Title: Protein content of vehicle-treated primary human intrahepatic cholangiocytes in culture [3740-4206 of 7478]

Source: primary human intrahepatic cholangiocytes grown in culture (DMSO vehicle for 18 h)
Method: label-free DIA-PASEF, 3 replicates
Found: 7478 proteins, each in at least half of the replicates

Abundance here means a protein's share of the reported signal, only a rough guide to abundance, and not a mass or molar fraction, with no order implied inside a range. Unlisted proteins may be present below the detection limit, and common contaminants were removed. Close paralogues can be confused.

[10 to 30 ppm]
AATF
ABCC4
ABRACL
ADA
AGL
AIFM2
AKAP8L
ALG1
AMDHD2
AMPD3
ANAPC7
ANKRD28
ANLN
AP1G2
AP2S1
AP4M1
AQR
ARHGDIB
ARHGEF12
ARMC9
ARPIN
ARSB
ASAP3
ASCC1
ASS1
ATP6V0A2
B4GALT7
BCAR3
BCAS2
BCL3
BLM
BRCC3
BRD2
BRI3BP
BSDC1
BTBD2
C11orf54
C1GALT1C1
C1QTNF1
CA13
CASP7
CBX1
CC2D1B
CCDC51
CCDC80
CCDC88A
CCN2
CCND1
CCNY
CCNYL1
CCPG1
CDAN1
CDC40
CDC42EP2
CDC73
CDKN1A
CELF1
CFI
CHD2
CHERP
CHSY1
CISD1
CKB
CLCN3
CLCN7
CLIC3
CLPTM1L
CMC2
CMSS1
CMTR1
CNIH4
CNPY3
CNRIP1
COG3
COL18A1
COX6A1
COX7A2L
CPSF4
CRYZL1
CSNK1D
CSRP2
CTHRC1
CUSTOS
CYBC1
DAG1
DAP
DBT
DCAF13
DCAKD
DDX41
DDX51
DGKA
DHDDS
DHX8
DIAPH3
DLC1
DLGAP5
DNAJC19
DNAJC21
DNPH1
DOCK1
DPAGT1
DPH1
DVL2
EEFSEC
ELP2
ELP5
ENOSF1
EPB41L5
EPN2
EPS8L2
ERGIC2
ERI3
EXD2
EXOC5
F11R
FERMT3
FHL3
FKRP
FOXK1
FYN
GALNT12
GALNT4
GAMT
GAN
GATC
GCC1
GCDH
GCNT1
GDAP2
GEMIN8
GGA1
GGT7
GLCE
GNPTG
GOLM2
GPALPP1
GPAT4
GPC1
GPHN
GPKOW
GPSM1
GSK3A
GTF2E1
GTF2H4
GTF3C4
GTPBP10
H1-10
HARS2
HDAC7
HDDC2
HDDC3
HDHD2
HEATR5A
HIBCH
HIF1AN
HKDC1
HMGN4
HMMR
HOMER3
HPF1
HPS6
HSF1
HSPB8
HTATSF1
HTRA3
IFRD2
IGFBP7
IL17RA
IL33
INPP1
INPP4A
INTS11
INTS13
IPO8
IQGAP3
IRAK3
ISCA2
ISCU
ITGA4
ITGB5
ITPKC
ITSN2
JUP
KDM1A
KIF23
KIF2C
KLHL20
KLHL9
KRI1
LEO1
LLGL1
LOXL2
LPCAT4
LRBA
LRCH4
LRRC20
LSM14B
LYN
LYPLAL1
MAGED4
MAN1A1
MAN1A2
MAN2B2
MAPK14
MARK2
MAX
MBLAC2
MBOAT2
MCL1
MCM3AP
MDC1
MED16
MELTF
MFSD10
MFSD5
MINDY3
MLH1
MMADHC
MRPL23
MRPL54
MRPS14
MRPS18B
MRPS26
MSANTD2
MSRB2
MT2A
MTG1
MYD88
MYO16
MYO18A
MYRF
NAB2
NADK2
NAT14
NCAPG
NCOA4
NCOR2
NDUFA6
NDUFAF7
NELFB
NEURL4
NF1
NFIC
NFIX
NGDN
NGLY1
NIF3L1
NOL6
NOL7
NOL9
NOP53
NOSIP
NOTCH1
NRBF2
NSUN5
NUDT1
NUDT16L1
NUDT4
OGFOD1
OSBPL5
OTUD4
OTULIN
PAK1IP1
PAK4
PARP12
PARP9
PATL1
PCID2
PDCD1LG2
PDE3A
PDP1
PEX19
PEX5
PHF6
PIGG
PIGK
PIP4K2C
PMM1
PMS2
PNKP
POGLUT2
POGZ
POLA2
POLD1
POLE3
POLR3A
POP7
PPIE
PPIL1
PPIL4
PPIP5K2
PPM1A
PPP1R8
PPP4R2
PQBP1
PREPL
PRKAR1B
PRORP
PRP4K
PRPF38B
PSEN1
PTGR3
PTP4A2
PTPN14
PTPN2
PURB
PUS7
QPRT
RAB3B
RABEP1
RABIF
RABL3
RACGAP1
RAD21
RANBP10
RAP1A
RBCK1
RBFOX2
RBM12B
RECQL5
REPS1
RFC1
RIF1
RIOX2
RMND5A
RNF181
RNMT
RPE
RPF1
RPL38
RPP38
RPTOR
RRAGB
RRAGC
RRP8
RTL8C
RUFY2
SAMHD1
SEC14L1
SEH1L
SELENON
SELENOS
SENP3
SFT2D3
SHROOM2
SIAE
SLC12A9
SLC16A1
SLC27A4
SLC35F6
SLC38A2
SLC44A1
SLC4A7
SLC6A15
SLFN11
SLTM
SMAD4
SMAP1
SMARCD3
SMPD4
SNAPIN
SNX27
SNX33
SP110
SPECC1
SPPL2A
SPRYD7
SQLE
SRFBP1
SRGN
SRSF4
SRXN1
SSNA1
STAT5B
STK11IP
STRIP1
STX16
STX17
STX6
SUPT4H1
SUPT5H
SURF6
SYNE1
TAB2
TADA3
TAF7
TAX1BP1
TBC1D10A
TBC1D22A
TBCEL
TBL1XR1
TFB2M
TFPI2
THBS1
THUMPD3
TIMM10
TIMMDC1
TLE3
TLE5
TMEM106B
TMEM154
TMEM161A
TMEM167A
TMEM179B
TMEM184C
TMEM200A
TMEM256
TMEM41B
TMEM87B
TMOD2
TNFRSF10D
TOM1L1
TOMM5
TP53I11
TPBG
TPRG1L
TRAFD1
TRAM2
TRAPPC8
TRAPPC9
TRIM14
TRIM5
TRMT1L
TRMT2A
TRMT5
TRMT61A
TSC22D1
TSKU
TSPAN3
TSPYL1
TTC27
TTC38
TUBG1
TUBGCP2
TUBGCP3
TXNL4A
UBE2G2
UBP1
UBQLN2
UBR1
UPP1
URB2
USE1
USP11
USP13
VAMP3
VASN
VPS13A
VPS26C
VPS52
VPS53
WAPL
WDFY1
WDR4
WDR46
WDR47
WIPI1
WIPI2
XIAP
XYLT2
YIF1B
ZC3H7A
ZCRB1
ZFP36L1
ZFYVE21
ZNF622